Glucan endo-1,3-beta-D-glucosidase (VIT_09s0070g00310) in Vitis vinifera

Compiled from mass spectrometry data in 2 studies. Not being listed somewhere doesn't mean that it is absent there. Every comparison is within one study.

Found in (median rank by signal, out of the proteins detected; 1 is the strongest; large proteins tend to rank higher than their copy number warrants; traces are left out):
leaf petiole: no. 500 of 3900 (1 study)
leaf petiole (Vitis vinifera with Grapevine red blotch virus): no. 610 of 4000 (1 study)

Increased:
berry mesocarp of Niagara Rosada grapevine; veraison vs pre-veraison: 3× (n=3)
berry mesocarp of Niagara Rosada grapevine; post-veraison vs pre-veraison: 5.9× (n=3)
berry mesocarp of Niagara Rosada grapevine; post-veraison vs veraison: 2× (n=3)